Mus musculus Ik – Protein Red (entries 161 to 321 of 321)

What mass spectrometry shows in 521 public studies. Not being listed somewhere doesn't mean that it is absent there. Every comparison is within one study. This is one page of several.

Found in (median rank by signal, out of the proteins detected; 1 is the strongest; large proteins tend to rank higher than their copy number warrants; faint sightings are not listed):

• Pfa1 embryonic fibroblasts — no. 1300 of 1900 (1 study)
• lung — no. 2400 of 6300 (15 studies, middle half 2000 to 3200)
• peritoneal macrophages — no. 2500 of 6800 (1 study)
• spinal cord macrophages — no. 2800 of 8400 (1 study)
• osteoclasts — no. 1800 of 3400 (1 study)
• peritoneal exudate cells — no. 2200 of 4700 (1 study)
• iKras PDAC cells — no. 2300 of 5100 (1 study)
• C2C12 cells — no. 2500 of 6100 (2 studies, 2200 to 2700)
• Hoxb8-derived macrophages — no. 2300 of 5100 (2 studies, 2200 to 2300)
• glomeruli — no. 3100 of 9700 (1 study)
• colon (Mus musculus with Citrobacter rodentium) — no. 2200 of 4700 (1 study)
• glomerular endothelial cells — no. 2000 of 4000 (1 study)
• nucleus pulposus — no. 2100 of 4300 (1 study)
• skeletal muscle — no. 2300 of 5200 (4 studies, 1800 to 3200)
• stomach — no. 2800 of 7700 (3 studies, 2300 to 4000)
• colon — no. 2800 of 7500 (5 studies, 1800 to 3200)
• cortical cultures — no. 1700 of 2700 (2 studies, 760 to 2600)
• gastric epithelial cells — no. 2200 of 4400 (1 study)
• T-cell blasts — no. 2100 of 4100 (1 study)
• liver endothelial cells — no. 2200 of 4100 (1 study)
• thoracic aorta — no. 3000 of 7900 (1 study)
• thalamus — no. 3200 of 8800 (1 study)
• bone marrow neutrophils — no. 2200 of 4000 (3 studies, 1800 to 2300)
• blood myeloid cells — no. 2700 of 6000 (1 study)
• dorsal root ganglion — no. 3200 of 8800 (2 studies, 2400 to 4100)
• cerebral cortex — no. 2800 of 6800 (7 studies, 800 to 3700)
• prefrontal cortex — no. 2600 of 5700 (2 studies, 2300 to 3000)
• tendon — no. 2100 of 3600 (1 study)
• NCU10K cells — no. 2100 of 3600 (1 study)
• liver — no. 2600 of 5400 (57 studies, middle half 2000 to 3200)
• mesangial cells — no. 2100 of 3500 (1 study)
• brain — no. 2800 of 6000 (25 studies, middle half 2500 to 3300)
• kidney tubules — no. 2800 of 6100 (2 studies, 2300 to 3400)
• brain endothelial cells — no. 2500 of 4900 (4 studies, 1100 to 3600)
• paw skin — no. 3000 of 6900 (2 studies, 2900 to 3100)
• kidney — no. 2800 of 5900 (16 studies, middle half 2300 to 3600)
• calvaria — no. 2500 of 4600 (1 study)
• ileum — no. 2900 of 6100 (1 study)
• diaphragm — no. 2900 of 6100 (1 study)
• aorta — no. 2500 of 4600 (2 studies, 2000 to 3000)
• splenic red pulp macrophages — no. 3000 of 6400 (1 study)
• gonadal adipose tissue — no. 3000 of 6400 (1 study)
• back skin — no. 2300 of 3600 (1 study)
• sublingual gland — no. 2400 of 3900 (1 study)
• liver-recruited macrophages — no. 2600 of 4600 (1 study)
• alveolar macrophages — no. 2400 of 4000 (1 study)
• astrocytes — no. 3200 of 6800 (2 studies, 3000 to 3400)
• cecum — no. 2500 of 4200 (1 study)
• Paneth cells (Mus musculus with Salmonella enterica) — no. 2600 of 4600 (1 study)
• forepaw — no. 2300 of 3500 (1 study)
• small intestine — no. 3000 of 6000 (2 studies, 1900 to 4100)
• Paneth cells — no. 2600 of 4600 (1 study)
• hippocampus — no. 3100 of 5900 (16 studies, middle half 2700 to 3400)
• distal colon — no. 3100 of 6000 (1 study)
• muscle — no. 2400 of 3500 (1 study)
• visceral adipose tissue — no. 3200 of 6300 (2 studies, 1700 to 4800)
• proximal colon — no. 3200 of 5900 (1 study)
• epididymal white adipose tissue — no. 3100 of 5500 (2 studies, 2200 to 3900)
• fetal liver HSPCs — no. 2600 of 3800 (1 study)
• pancreas — no. 3600 of 7400 (2 studies, 3400 to 3800)
• Hoxb8-derived neutrophils — no. 2600 of 3900 (1 study)
• heart — no. 2900 of 4700 (13 studies, middle half 2200 to 3000)
• hippocampal CA pyramidal cell layer — no. 2600 of 3800 (1 study)
• hippocampal neurons — no. 3700 of 7300 (2 studies, 3200 to 4200)
• late 2-cell embryo — no. 3100 of 5200 (2 studies, 3000 to 3300)
• cortical cultures (Mus musculus with Human alphaherpesvirus 1) — no. 2800 of 4100 (1 study)
• striatum — no. 3800 of 7200 (4 studies, 2800 to 4000)
• subcutaneous adipose tissue — no. 3500 of 6200 (2 studies, 2200 to 4900)
• preosteoclasts — no. 3400 of 5600 (1 study)
• brown adipose tissue — no. 3600 of 6000 (4 studies, 1200 to 4800)
• gonadal white adipocytes — no. 4100 of 7600 (1 study)
• subcutaneous white adipose tissue — no. 4000 of 7100 (2 studies, 2800 to 5200)
• adipose tissue — no. 3900 of 6500 (1 study)
• mini-oocytes — no. 3900 of 6000 (1 study)
• hypothalamus — no. 4200 of 6700 (4 studies, 3200 to 4900)
• sciatic nerve — no. 4500 of 7100 (2 studies, 4100 to 5000)
• hippocampal graft (Homo sapiens with Mus musculus) — no. 5100 of 7600 (1 study)

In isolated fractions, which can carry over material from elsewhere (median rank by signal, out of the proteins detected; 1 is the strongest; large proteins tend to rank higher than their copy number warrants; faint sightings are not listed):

• liver, pericentric heterochromatin — no. 100 of 2100 (1 study)
• forebrain excitatory neurons, nucleus — no. 170 of 2100 (1 study)
• early differentiated embryonic stem cells, chromatin — no. 260 of 4200 (1 study)
• embryonic stem cells, chromatin — no. 260 of 3400 (6 studies, 190 to 390)
• liver, nucleus — no. 260 of 2800 (1 study)
• pluripotent stem cells, chromatin — no. 380 of 5600 (1 study)
• epiblast stem cells, chromatin — no. 330 of 4000 (1 study)
• brain, pericentric heterochromatin — no. 300 of 2800 (1 study)
• leptotene/zygotene spermatocytes, chromatin — no. 230 of 1700 (1 study)
• embryonic stem cells, nucleus — no. 370 of 4200 (3 studies, 220 to 1200)
• pachytene/diplotene/diakinesis spermatocytes, chromatin — no. 280 of 2000 (1 study)
• embryonic stem cells, nuclear extract — no. 390 of 3200 (2 studies, 390 to 400)
• embryonic fibroblasts, chromatin gradient fraction 2 — no. 310 of 1900 (1 study)
• brain, nucleus — no. 420 of 3100 (1 study)
• bone marrow-derived dendritic cells, phagosomes — no. 370 of 2300 (1 study)
• iKras PDAC cells, RNA-bound proteins (OOPS interface) — no. 420 of 2200 (1 study)
• embryonic fibroblasts, chromatin gradient fraction 3 — no. 290 of 990 (1 study)
• C2C12 cells, nucleus — no. 830 of 5800 (1 study)
• embryonic fibroblasts, chromatin gradient fraction 4 — no. 480 of 1900 (1 study)
• retina outer nuclear layer, outer nuclear layer — no. 680 of 3200 (1 study)
• RAW264.7 cells, phagosomes — no. 790 of 2800 (1 study)
• bone marrow, membranes — no. 1800 of 8500 (1 study)
• bone marrow, cytoplasm — no. 1700 of 7300 (1 study)
• liver, nuclear extract — no. 1800 of 6500 (1 study)

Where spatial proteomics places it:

• nucleus, non-chromatin — E14TG2a cells
• nucleus — liver

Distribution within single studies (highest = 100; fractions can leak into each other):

• glomerular endothelial cells 100, mesangial cells 76, podocytes 38
• blastocyst 100, morula 59, 8-cell embryo 44, 4-cell embryo 37, down to late 1-cell embryo 20
• liver pericentric heterochromatin 100, liver nucleus 24, brain pericentric heterochromatin 23, brain nucleus 18
• microglia 100, BV-2 cells 20, cultured microglia 16
• large intestine 100, liver 90, small intestine 88, kidney 82, down to heart 42
• dorsal root ganglion 100, paw skin 68, dorsal spinal cord 29, sciatic nerve 24
• fractions of neural stem cells: nucleus 100, whole 29, cytosol 27

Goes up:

• blastocyst vs full-grown oocyte [blastocysts from C57BL/6J female x PWK/PhJ male mice, cultured in vitro from 8-cell embryos vs full-grown oocytes of C57BL/6J female mice]: quantified only in Blastocyst (n=2)
• sorafenib vs DMSO [C2C12 mouse myotubes]: 1.8× (n=3)
• DSS colitis day 10 vs healthy [decellularized extracellular matrix of colon from mice]: 1.8× (n=5)
• wild-type C. rodentium-attached cells (6 dpi) vs uninfected [EpCAM+ colonic epithelial cells sorted from distal colon of C57BL/6 mice]: 1.3× (n=3)
• LPS (24 h) vs untreated, in MARCKS knockout cells [immortalized mouse macrophages with CRISPR MARCKS knockout]: 1.5× (n=3)
• wild-type Citrobacter rodentium infection vs uninfected [intestinal epithelial cells isolated from the colon of mice]: 1.6× (n=2)
• late 2-cell embryo vs late 1-cell embryo [mouse oocytes and preimplantation embryos]: 1.6× (n=3)
• postnatal day 30 vs postnatal day 1, wild type [whole lenses of postnatal day 30 C57BL/6J mice vs whole lenses of postnatal day 1 C57BL/6J mice]: 1.6× (n=3)
• osmotic stress (sucrose 450 mosm/L, 24 h) vs control medium, both mock transfected [mouse embryonic fibroblast (MEF) cells]: 1.5× (n=5)

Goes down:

• day 4 neutrophils vs day 0 progenitors, control cells [neutrophils differentiated from mouse Hoxb8 cells for 4 days vs mouse Hoxb8 cell-derived progenitors, before differentiation]: 1.5× (n=3)
• differentiated enterocyte-like state (Wnt inhibition with IWP-2) vs crypt-like state (Wnt stimulation with CHIR99021) [mini-gut organoids grown from mouse Lgr5+ intestinal stem cells in Matrigel]: 1.5× (n=3)
• differentiated (Wnt inhibition, IWP-2) vs crypt-like (Wnt stimulation, CHIR99021) [mini-gut organoids grown in Matrigel from mouse Lgr5+ intestinal stem cells]: 1.5× (n=3)
• 4 weeks vs 1 week of age [kidney of C57BL/6J mice]: 1.6× (n=10)
• postnatal day 1 vs embryonic day 15.5, wild type [whole lenses of postnatal day 1 C57BL/6J mice vs whole lenses of embryonic day 15.5 C57BL/6J mice]: 1.4× (n=3)
• P0 vs E17 [neocortex lysate of CD-1 mice]: 1.7× (n=3)
• valinomycin vs vehicle [mouse NIH-3T3 fibroblasts]: 2.3× (n=3)
• postnatal day 10 vs day 5 [oocytes isolated from mouse ovaries]: 1.6× (n=6)
• postnatal day 15 vs day 10 [oocytes isolated from mouse ovaries]: 2.4× (n=6)
• 24 h 2D culture of primary hepatocytes vs whole liver [primary hepatocytes isolated from liver of adult male C57BL/6NTac mice and 2D-cultured vs liver of adult male C57BL/6NTac mice]: 3× (n=8)
• IFN-γ activation vs resting [phagosomes isolated from RAW264.7 mouse macrophages]: 2.8× (n=3)
• rd10 retinal degeneration vs wild type [retinas of young adult C57BL/6J mice raised in the dark until P28 then in cyclic light]: 1.6× (n=6)

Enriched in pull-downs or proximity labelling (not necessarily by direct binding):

• MECP2 BioID pull-down vs luciferase BioID control [BioID streptavidin pull-downs from cultured mouse cortical neurons]: 4.1× (n=3)
• EdU pulse vs DMSO control, harvested immediately [streptavidin pull-downs of EdU-labelled DNA-bound proteins from murine polyomavirus-infected C57 mouse embryonic fibroblasts]: 11× (n=5)
• Morc3-3xFLAG pull-down vs untagged control pull-down [anti-FLAG pull-downs from crosslinked chromatin of mouse embryonic stem cells]: 9.5× (n=3)
• wild-type Morc3-3xFLAG rescue pull-down vs untagged control pull-down [anti-FLAG pull-downs from crosslinked chromatin of mouse embryonic stem cells]: quantified only in Morc3 wt rescue (n=3)
• EU-labelled vs no-EU control, 0 h of NANOG degradation [EU-RNA click-chemistry pull-downs from mouse embryonic stem cells]: 2.2× (n=3)
• EU-labelled vs no-EU control, 2 h of NANOG degradation [EU-RNA click-chemistry pull-downs from mouse embryonic stem cells]: 2.4× (n=3)
• mTurbo-RBM7 (10 min biotin) vs untagged cells (10 min biotin) [streptavidin pull-downs from mouse embryonic stem cells]: quantified only in RBM7 10 min (n=3)
• biotin-labelled p300 proximity pull-down vs no-biotin control [streptavidin pull-downs from mouse gastruloids expressing a p300 proximity-labelling fusion]: 2.1× (n=3)
• TRF2 ChIP vs IgG ChIP [ChIP pull-downs of crosslinked chromatin from mouse liver]: 2.8× (n=4)
• anti-ARGLU1 pull-down vs IgG, both vehicle-treated [RIME antibody pull-downs from mouse Neuro-2a cells]: 4.5× (n=2)
• anti-ARGLU1 pull-down vs IgG, both dexamethasone-treated [RIME antibody pull-downs from mouse Neuro-2a cells]: 47× (n=2)
• MCM2-TurboID pull-down vs control [streptavidin pull-downs of biotinylated proteins from S-phase synchronized mouse NIH3T3 cells]: quantified only in MCM2 (n=2)
• POLE3-TurboID pull-down vs control [streptavidin pull-downs of biotinylated proteins from S-phase synchronized mouse NIH3T3 cells]: quantified only in POLE3 (n=2)
• POLE4-TurboID pull-down vs control [streptavidin pull-downs of biotinylated proteins from S-phase synchronized mouse NIH3T3 cells]: quantified only in POLE4 (n=2)
• EED pull-down from wild-type vs Eed knockout cells [anti-EED pull-downs from mouse trophoblast stem cells]: 2.3× (n=3)

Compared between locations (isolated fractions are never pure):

• brain capillary fraction vs whole brain lysate [Mus musculus]: 2.7× higher (n=4)
• isolated brain endothelial cells vs full brain tissue [Mus musculus]: 4.9× higher (n=4)
• dorsal spinal cord vs dorsal root ganglia [Mus musculus]: 3.4× lower (n=6)
• nuclear extract vs cytosolic fraction [fractions of E14 mouse embryonic stem cells]: 4.8× higher (n=2)
• lung vs liver, ZT7 [Mus musculus nuclear extract]: 2.9× lower (n=3)
• nucleus vs whole cell input [mouse neural stem cells]: 3.5× higher (n=4)
• nucleus vs cytosol [mouse neural stem cells]: 3.7× higher (n=4)
• podocytes vs endothelial cells [Mus musculus]: 2.5× lower (n=5)
• outer nuclear layer vs photoreceptor segments, in control mice [Mus musculus]: 8.6× higher (n=6)
• TIS vs parental cell lysate [Mus musculus T-cell blasts]: quantified only in CD8 T cells (n=3)
• exosomes vs parental cell lysate [Mus musculus T-cell blasts]: quantified only in CD8 T cells (n=3)

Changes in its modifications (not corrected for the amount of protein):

• S225 phosphorylation (Q9Z1M8): HBSS starvation (1 h) vs fed DMEM, in ULK1-re-expressing cells [ULK1/ULK2 double knockout mouse embryonic fibroblasts]: 2× higher (n=5)
• S402 phosphorylation (Q9Z1M8): 4OHT induction of cRAF-ErT2 (2 h) vs non-induced, both with DMSO [Erk1-knockout, Erk2-null mouse embryonic stem cells expressing analogue-sensitive Erk2 Q103A and inducible cRAF-ErT2]: 4.5× higher (n=3)
• S402 phosphorylation (Q9Z1M8): 1-NM-PP1 vs DMSO pretreatment, both with 4OHT induction [Erk1-knockout, Erk2-null mouse embryonic stem cells expressing analogue-sensitive Erk2 Q103A and inducible cRAF-ErT2]: 4× lower (n=3)
• S402 phosphorylation (Q9Z1M8): 32 °C vs 37 °C, both in 350 mOsm/l medium [quiescent primary lung fibroblasts from mice, grown to confluence in culture]: 1.8× lower (n=2)